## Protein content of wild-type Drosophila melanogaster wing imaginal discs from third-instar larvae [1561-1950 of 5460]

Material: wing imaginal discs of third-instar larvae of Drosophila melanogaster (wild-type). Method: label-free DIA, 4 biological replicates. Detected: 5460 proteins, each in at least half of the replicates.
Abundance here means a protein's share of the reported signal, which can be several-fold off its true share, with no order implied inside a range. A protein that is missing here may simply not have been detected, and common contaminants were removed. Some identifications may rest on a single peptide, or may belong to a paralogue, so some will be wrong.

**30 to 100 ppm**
38C.55 Lysosomal Pro-X carboxypeptidase
AAF47782 Uncharacterized protein, isoform E
Acf ATP-dependent chromatin assembly factor large subunit
ADD1 ADD domain-containing protein 1, isoform A
AIMP1 AaRS-interacting multifunctional protein 1
Aldh7A1 aldehyde dehydrogenase (NAD(+))
alpha-Man-IIa Alpha-mannosidase 2
Amun Amun, isoform A
anon-WO0118547.91 SD04973p
anon-WO0172774.118 LD21662p
anon-WO0172774.58 LD47970p
AOX3 Aldehyde oxidase 2
AP-1sigma AP complex subunit sigma
aPKC Atypical protein kinase C
Ar3 BcDNA.GH10614
Aralar Electrogenic aspartate/glutamate antiporter Aralar, mitochondrial
ArfGAP1 ADP-ribosylation factor GTPase activating protein 1, isoform A
Arl8 ADP-ribosylation factor-like protein 8
arm Armadillo segment polarity protein
AspRS-m Aspartyl-tRNA synthetase, mitochondrial, isoform D
atl Atlastin
Atox1 Antioxidant 1 copper chaperone, isoform B
BEST:LD29336 CG8326-PA
betaTub60D/betaTub56D/betaTub85D Tubulin beta-3 chain
Bka Bekka
boca LDLR chaperone boca
brat Protein brain tumor
Bre1 E3 ubiquitin-protein ligase Bre1
Bruce BIR repeat containing ubiquitin-conjugating enzyme, isoform B
bsk/p38a/p38b Stress-activated protein kinase JNK
BuGZ Bub3 interacting GLEBS and zinc finger domain protein, isoform F
CAH3 Carbonic anhydrase 3, isoform A
Cam Calmodulin
Cap-D2 Condensin complex subunit 1
casp Caspar, isoform A
Ccs Superoxide dismutase
Cdlc2/ctp Dynein light chain 2, cytoplasmic
CG14100 rRNA methyltransferase 3, mitochondrial
CG14286 UPF0488 protein CG14286
CG15014 THUMP domain-containing protein 1 homolog
CG17683 Probable cytosolic Fe-S cluster assembly factor CG17683
CG31063 Uridine diphosphate glucose pyrophosphatase NUDT14
CG45076/CG45078/fau Uncharacterized protein CG45076
CG4751 MPN domain-containing protein CG4751
CG5100 LD41948p
CG6263 Phospholipid-transporting ATPase
CG6712 Probable ribosome production factor 1
CG6994 RNA helicase
CG7611 WD repeat-containing protein 26 homolog
chb CLIP-associating protein
chif Protein chiffon
cm Carmine, isoform A
cmtr2 Cap-specific mRNA (nucleoside-2'-O-)-methyltransferase 2
Cnot4 CCR4-NOT transcription complex subunit 4, isoform K
COX5B Cytochrome c oxidase subunit 5B, isoform A
COX7A Cytochrome c oxidase subunit 7A, mitochondrial
Cpsf100 Probable cleavage and polyadenylation specificity factor subunit 2
Cpsf73 Cleavage and polyadenylation specificity factor 73
CRAT Carnitine O-Acetyl-Transferase, isoform A
crol CROL ALPHA
crp Activator protein 4
CT24026 Alpha-galactosidase
Ctr9 Ctr9, isoform A
Ctu1 Cytoplasmic tRNA 2-thiolation protein 1
Cul1 Cullin homolog 1
Cul2 Cullin 2, isoform A
cutlet Chromosome transmission fidelity protein 18 homolog
D19A Uncharacterized protein
dbe KRR1 small subunit processome component homolog
Dbp21E2 ATP-dependent RNA helicase
DCTN4-p62 Dynactin subunit 4
Ddx56 ATP-dependent RNA helicase
Delta/dl Neurogenic locus protein delta
Dg Dystroglycan 1
dgt3 Augmin complex subunit dgt3
Dip-C Dipeptidase C, isoform A
Dis3l2 Dis3 like 3'-5' exoribonuclease 2, isoform C
Dmel\CG10194 GH04973p
Dmel\CG10375 LD07883p
Dmel\CG11123 RH42110p
Dmel\CG11180 Uncharacterized protein, isoform A
Dmel\CG11279 GEO07182p1
Dmel\CG11414 RING-type E3 ubiquitin transferase
Dmel\CG11679 GM02445p
Dmel\CG11961 FXNA-like protease
Dmel\CG11975 LD32381p
Dmel\CG12301 LD31322p
Dmel\CG12567 LD01937p
Dmel\CG13901 Protein DPCD
Dmel\CG14210 Coiled-coil domain-containing protein 86
Dmel\CG15019 GEO12024p1
Dmel\CG1513 Oxysterol-binding protein
Dmel\CG15877 IP09724p
Dmel\CG1648 Uncharacterized protein, isoform B
Dmel\CG1671 LD47550p
Dmel\CG16753 LD46404p
Dmel\CG17691 2-oxoisovalerate dehydrogenase subunit beta, mitochondrial
Dmel\CG2100 GM13341p
Dmel\CG2217 GH11688p1
Dmel\CG2247 LD23158p
Dmel\CG2915 Zinc carboxypeptidase A 1
Dmel\CG2931 RNA-binding protein 42
Dmel\CG32195 Uncharacterized protein, isoform A
Dmel\CG3335 RRM domain-containing protein
Dmel\CG34213 GEO11079p1
Dmel\CG3511 peptidylprolyl isomerase
Dmel\CG3548 Regulatory protein zeste
Dmel\CG3702 LP05054p
Dmel\CG3808 tRNA (uracil(54)-C(5))-methyltransferase
Dmel\CG3909 Uncharacterized protein
Dmel\CG4598 Enoyl-CoA delta isomerase 1, mitochondrial
Dmel\CG4658 RE10231p
Dmel\CG4884 MIP05919p
Dmel\CG4887 Uncharacterized protein, isoform D
Dmel\CG5068 Protein phosphatase methylesterase 1
Dmel\CG5516 RE18415p
Dmel\CG6230 FI03653p
Dmel\CG6638 Isovaleryl-CoA dehydrogenase, mitochondrial
Dmel\CG6878 Reactive oxygen species modulator 1
Dmel\CG7382 Mitochondrial import inner membrane translocase subunit Tim21
Dmel\CG7656 FI11905p
Dmel\CG7728 LD38375p
Dmel\CG7789 3'(2'),5'-bisphosphate nucleotidase 1
Dmel\CG7791 Peptidase M3A/M3B catalytic domain-containing protein
Dmel\CG7878 RNA helicase
Dmel\CG8064 GH01043p
Dmel\CG8173 RE25723p
Dmel\CG8435 Splicing factor YJU2
Dmel\CG8441 LD38910p
Dmel\CG8460 Chitinase domain-containing protein 1
Dmel\CG8468 SD10469p
Dmel\CG8778 SD19268p
Dmel\CG8839 LD05247p
Dmel\CG9018 Uncharacterized protein, isoform A
Dmel\CG9300 Nucleolar protein 11
Dmel\CG9344 U6 snRNA-associated Sm-like protein LSm6
Dmel\CG9775 RE74585p
Dmel\CG9915 Uncharacterized protein, isoform B
dor Vacuolar protein sorting-associated protein 18 homolog
dpy Dumpy, isoform Q
dsh Segment polarity protein dishevelled
ear ENL/AF9-related, isoform B
eff Ubiquitin-conjugating enzyme E2-17 kDa
EG:100G10.1 EG:100G10.1 protein
egg Histone-lysine N-methyltransferase eggless
Egm Complex I assembly factor Egm, mitochondrial
eIF2A Eukaryotic translation initiation factor 2A
eIF3f1 Eukaryotic translation initiation factor 3 subunit F-1
eIF3k Eukaryotic translation initiation factor 3 subunit K
Elp1 Elongator complex protein 1
Elp3 Elongator complex protein 3
Elp4 Elongator complex protein 4
fbl Fumble
FDY Flagrante delicto Y, isoform D
Fit1 Unc-112-related protein
flw/Pp1alpha-96A/Pp1-13C/… Serine/threonine-protein phosphatase beta isoform
fray non-specific serine/threonine protein kinase
fwe Calcium channel flower
fzy Cell division cycle protein 20 homolog
Galphao/Galphai/cta/… G protein alpha o subunit
gammaTub23C Tubulin gamma-1 chain
GckIII non-specific serine/threonine protein kinase
GCS1 Mannosyl-oligosaccharide glucosidase
gek Serine/threonine-protein kinase Genghis Khan
Glg1 Golgi complex-localized glycoprotein 1, isoform B
Gmd GDP-mannose 4,6 dehydratase
Gmppa Mannose-1-phosphate guanylyltransferase regulatory subunit alpha
Gprk1 G protein-coupled receptor kinase 1
Grip91 Gamma-tubulin complex component 3
hay General transcription and DNA repair factor IIH helicase/translocase subunit XPB
HBS1 Protein HBS1
HDAC6 Histone deacetylase 6, isoform G
Helz Helicase with zinc finger, isoform B
HIPP1 FI23914p1
His1 Histone H1
HmgD/HmgZ High mobility group protein D
HP5 Heterochromatin protein 5, isoform B
hpo Serine/threonine-protein kinase hippo
Hsc70-2/Hsp68/Hsp70Bb/… Heat shock 70 kDa protein cognate 2
HUWE1 HECT-type E3 ubiquitin transferase
i207 FI20216p1
ics Icarus, isoform A
Ide Insulin-degrading enzyme
Ilk Integrin linked kinase, isoform A
IRSp53 Insulin receptor substrate 53 kDa, isoform A
jigr1 Jing interacting gene regulatory 1, isoform A
kek5 Kekkon 5, isoform A
Klp3A EG:BACR25B3.9 protein
krz Kurtz arrestin
kz/ath Probable ATP-dependent RNA helicase kurz
l(2)34Fd Nucleolar protein 10
l(2)37Cb RNA helicase
l(2)k01209 Uridine kinase
Lar Tyrosine-protein phosphatase Lar
LD24471 LD24471p
levy Levy, isoform A
Lon Lon protease homolog, mitochondrial
Ltn1 E3 ubiquitin-protein ligase listerin
LTV1 Protein LTV1 homolog
lva Protein lava lamp
lwr Dorsal interacting protein 4
Mat89Ba Nucleolar protein 6
mbm Protein mushroom body miniature
MED14 Mediator of RNA polymerase II transcription subunit 14
MED18 Mediator of RNA polymerase II transcription subunit 18
mEFG1 Elongation factor G, mitochondrial
mEFTs Elongation factor Ts, mitochondrial
Mekk1 Mekk1, isoform B
melt Protein melted
Men Malic enzyme
mew Integrin alpha-PS1
Mgstl glutathione transferase
Mical [F-actin]-monooxygenase Mical
Mitofilin MICOS complex subunit Mic60
Mo25 Protein Mo25
Moca-cyp Moca-cyp, isoform A
mre11 Double-strand break repair protein
MRG15 NuA4 complex subunit EAF3 homolog
mRNA-cap mRNA-capping enzyme
MRP Multidrug-Resistance like protein 1, isoform I
mRpL10 Large ribosomal subunit protein uL10m
mRpL20 Large ribosomal subunit protein bL20m
mRpL21 Mitochondrial ribosomal protein L21, isoform A
mRpL28 Large ribosomal subunit protein bL28m
mRpL36 Ribosomal protein
mRpL39 Large ribosomal subunit protein mL39
mRpL49 Large ribosomal subunit protein mL49
mRpS17 GEO07594p1
mRpS28 FI07234p
mRpS30 GH05406p
mRpS33 Small ribosomal subunit protein mS33
mRpS9 Mitochondrial ribosomal protein S9
mrva Lysosomal dipeptide transporter MFSD1
msi FI20028p1
Mtl AT17867p
mtm Phosphatidylinositol-3,5-bisphosphate 3-phosphatase
Mtp Microsomal triacylglycerol transfer protein
mTTF Transcription termination factor, mitochondrial
mtTFB1 Dimethyladenosine transferase 1, mitochondrial
mu2 PAX-interacting protein 1
mys Integrin beta-PS
Nasp Nuclear autoantigenic sperm protein homolog
Nbr Exonuclease mut-7 homolog
ND-18 NADH dehydrogenase [ubiquinone] iron-sulfur protein 4, mitochondrial
ND-B17.2 NADH dehydrogenase [ubiquinone] 1 alpha subcomplex subunit 12
nej histone acetyltransferase
Nelf-A Negative elongation factor A
Nepl3 LD31822p
Nipsnap Protein NipSnap
Nle Protein Notchless
Noa36 Zinc finger protein 330 homolog
Nrd1 FI23714p1
nrv1 Sodium/potassium-transporting ATPase subunit beta-1
Nup37 Nucleoporin Nup37
Nup44A Nucleoporin seh1
Oga O-GlcNAcase
Orc4 Origin recognition complex subunit 4
ox Cytochrome b-c1 complex subunit 9
p120ctn Adherens junction protein p120
path Proton-coupled amino acid transporter-like protein pathetic
Patr-1 Protein associated with topo II related-1, isoform A
pbl Pebble, isoform B
pck EG:80H7.2 protein
pcm 5'-3' exoribonuclease 1
Pfdn1 GEO07746p1
Pgm2a phosphoglucomutase (alpha-D-glucose-1,6-bisphosphate-dependent)
Phax Phosphorylated adapter RNA export protein
Piezo Piezo-type mechanosensitive ion channel component
PIG-T Phosphatidylinositol glycan anchor biosynthesis class T
Pih1D1 PIH1 domain containing 1, isoform D
PlexB Plexin-B
Pnn Pinin, isoform B
PolA1 DNA polymerase alpha catalytic subunit
PolD1 DNA polymerase delta catalytic subunit
Polr1B DNA-directed RNA polymerase I subunit RPA2
Polr1F RNA polymerase I subunit F
Polr2K DNA-directed RNA polymerases I, II, and III subunit RPABC4
PP2C GM14138p
PpV Serine/threonine-protein phosphatase 6 catalytic subunit
PQBP1 LD40504p
pr 6-pyruvoyl tetrahydrobiopterin synthase
Prim2 DNA primase large subunit
Prp16 RNA helicase
Prp31 U4/U6 small nuclear ribonucleoprotein Prp31
Prp40 LD24714p
Prp5 RNA helicase
Prx3 Thioredoxin-dependent peroxide reductase, mitochondrial
Prx5 Peroxiredoxin-5
Prx6a Peroxiredoxin 6005
pst GH06117p
pths ATP-dependent RNA helicase DDX47
Ptp69D Tyrosine-protein phosphatase 69D
Ptp99A Tyrosine-protein phosphatase 99A
puf Ubiquitin carboxyl-terminal hydrolase puf
Pus10 Putative tRNA pseudouridine synthase Pus10
Pus7 Pseudouridylate synthase 7 homolog
Rab18 GH11193p
Ras64B Ras-like protein 2
Rcd5 GH01794p
ReepB Receptor expression-enhancing protein
RH61753p MICOS complex subunit MIC10
RNaseZ Ribonuclease Z, mitochondrial
rngo AT13091p
Roc1a RING-box protein 1A
rod Rough deal
roh Reduction of Rh1, isoform A
RPA3 GEO08380p1
RpLP2 Large ribosomal subunit protein P2
Rpn12 26S proteasome non-ATPase regulatory subunit 8
RpS19b/RpS19a Small ribosomal subunit protein eS19B
Rrp42 Ribosomal RNA-processing protein 42
Rrp6 Exosome complex component 10 homolog
RtcB RNA-splicing ligase RtcB homolog
S6k Ribosomal protein S6 kinase
Sac1 Phosphatidylinositol-3-phosphatase SAC1
Sap130 Sin3A-associated protein 130, isoform C
sau Golgi phosphoprotein 3 homolog sauron
sbr Nuclear RNA export factor 1
sdk Protein sidekick
Sec15 Exocyst complex component 6
Sf3a1 Splicing factor 3A subunit 1
sgll pyridoxal 5'-phosphate synthase
Sgsh N-sulfoglucosamine sulfohydrolase
Shc DShc protein
shtd Shattered
simj Simjang, isoform E
Slbp Histone RNA hairpin-binding protein
Slmap Sarcolemmal membrane-associated protein
sm Smooth, isoform T
SMC1 Structural maintenance of chromosomes protein
Smg5 LD36341p
Smn Survival motor neuron protein
Smr Uncharacterized protein, isoform C
Snp 3'-5' exonuclease Snipper
Sod2 Superoxide dismutase [Mn], mitochondrial
sowah Sosondowah, isoform G
SP18 CLIP domain-containing serine protease
spel1 DNA mismatch repair protein spellchecker 1
Spn27A Serine protease inhibitor 27A
spoon RE73736p
SrpRbeta Signal recognition particle receptor subunit beta
Srrm234 Serine-arginine repetitive matrix 2/3/4, isoform F
Stim Stromal interaction molecule homolog
sturkopf Lipid droplet-associated hydrolase
stwl LD17962p
su(f) Protein suppressor of forked
Su(z)12 Polycomb protein Su(z)12
sub Kinesin-like protein subito
sw Cytoplasmic dynein 1 intermediate chain
Sym Symplekin
Taf6 Transcription initiation factor TFIID subunit 6
Tailor Terminal uridylyltransferase Tailor
Tango4 Pleiotropic regulator 1
Tbcb Tubulin-binding cofactor B
Tbcd Tubulin-specific chaperone D
Tcs3 Probable tRNA N6-adenosine threonylcarbamoyltransferase
Tet Methylcytosine dioxygenase TET
tex FI07663p
TfIIB Transcription initiation factor IIB
TfIIFalpha General transcription factor IIF subunit 1
TfIIFbeta General transcription factor IIF subunit 2
Tim17a1 Probable mitochondrial import inner membrane translocase subunit Tim17 3
Tl Protein toll
TM9SF4 Transmembrane 9 superfamily member
tou Toutatis, isoform E
trio Trio, isoform A
Trmt61 tRNA (adenine(58)-N(1))-methyltransferase catalytic subunit TRMT61A
tsh Protein teashirt
ttm50 Mitochondrial import inner membrane translocase subunit TIM50-C
tzn Tenzing norgay, isoform C
U4-U6-60K SD09427p
Uaf1 WD repeat-containing protein 48 homolog
Ubc2 Ubiquitin-conjugating enzyme E2-24 kDa
Ulp1 GH15225p
UQCR-6.4 GEO11443p1
Usp47 Ubiquitin carboxyl-terminal hydrolase 47
Vav Protein vav
Vha100-2 V-type proton ATPase subunit a
Vha36-3/Vha36-1 V-type proton ATPase subunit D 2
VhaSFD V-type proton ATPase subunit H
vtd FI11703p
wcd U3 small nucleolar RNA-associated protein 18 homolog
wde BcDNA.LD26050
Wdr82 WD repeat-containing protein 82
wrd Widerborst, isoform H
WRNexo 3'-5' exonuclease
wuho tRNA (guanine-N(7)-)-methyltransferase non-catalytic subunit wuho
XNP Transcriptional regulator ATRX homolog
YME1L ATP-dependent zinc metalloprotease YME1L
Zcchc7 Zinc finger CCHC-type containing 7